Title: Rattus norvegicus TBC1 domain family member 4 (Tbc1d4)

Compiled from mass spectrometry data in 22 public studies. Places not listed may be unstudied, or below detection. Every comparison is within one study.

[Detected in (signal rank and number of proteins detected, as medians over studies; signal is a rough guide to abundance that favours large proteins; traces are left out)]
• right ventricle [rank 1300 of 5300 (1 study)]
• left ventricle [rank 1400 of 5400 (1 study)]
• right atrium [rank 1400 of 5700 (1 study)]
• left atrium [rank 1500 of 5600 (1 study)]
• submandibular gland [rank 1500 of 4700 (1 study)]
• heart left ventricle [rank 1400 of 3400 (3 studies, 1400 to 2700)]
• cardiomyocytes [rank 1800 of 4200 (2 studies)]
• heart [rank 2100 of 4500 (6 studies, 1200 to 2500)]
• cerebellum molecular layer [rank 2300 of 5100 (1 study)]
• spinal cord [rank 2800 of 6700 (2 studies, 1700 to 3900)]
• primitive heart tube [rank 2900 of 7100 (1 study)]
• cerebellar white matter [rank 2500 of 4900 (1 study)]
• Sertoli cells [rank 2400 of 4400 (1 study)]
• INS-1E cells [rank 6500 of 10000 (1 study)]

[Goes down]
• neonatal rat ventricular myocytes in culture; Tbx18 transduction vs GFP transduction: 1.4x (n=5)

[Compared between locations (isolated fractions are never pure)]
• Rattus norvegicus INS-1E cells; cytoplasm vs total lysate: 2x higher (n=3)

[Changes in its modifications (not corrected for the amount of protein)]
• S350 phosphorylation (D3ZGN0): differentiated rat L6 myotubes; hyperosmotic stress vs untreated: 2.9x higher (n=3)
• S350 phosphorylation (D3ZGN0): epitrochlearis muscle of 22-month-old male rats; insulin vs basal, ad libitum diet: 1.7x higher (n=7)
• S350 phosphorylation (D3ZGN0): epitrochlearis muscle of 22-month-old female rats; insulin vs basal, ad libitum diet: 2.4x higher (n=6)
• S350 phosphorylation (D3ZGN0): epitrochlearis muscle of 22-month-old female rats; insulin vs basal, calorie restricted: 2.3x higher (n=7)
• S353 phosphorylation (D3ZGN0): epitrochlearis muscle of 22-month-old female rats; insulin vs basal, ad libitum diet: 2x higher (n=6)
• S578 phosphorylation (D3ZGN0): epitrochlearis muscle of 22-month-old male rats; insulin vs basal, ad libitum diet: 2.8x higher (n=7)
• S578 phosphorylation (D3ZGN0): epitrochlearis muscle of 22-month-old female rats; insulin vs basal, ad libitum diet: 2.3x higher (n=6)
• S579 phosphorylation (D3ZGN0): epitrochlearis muscle of 22-month-old male rats; insulin vs basal, ad libitum diet: 2.9x higher (n=7)
• S579 phosphorylation (D3ZGN0): epitrochlearis muscle of 22-month-old female rats; insulin vs basal, ad libitum diet: 2.4x higher (n=6)
• S597 and/or S600 phosphorylation (D3ZGN0): differentiated rat L6 myotubes; DNP vs untreated: 5.1x lower (n=4)
• S597 and/or S600 phosphorylation (D3ZGN0): differentiated rat L6 myotubes; aripiprazole vs untreated: 2.5x lower (n=4)
• S606 and/or S609 phosphorylation (D3ZGN0): differentiated rat L6 myotubes; DNP vs untreated: 2x lower (n=4)
• S606 and/or S609 phosphorylation (D3ZGN0): differentiated rat L6 myotubes; aripiprazole vs untreated: 2.2x lower (n=4)
• S606 and/or S609 phosphorylation (D3ZGN0): differentiated rat L6 myotubes; hyperosmotic stress vs untreated: 3.1x higher (n=3)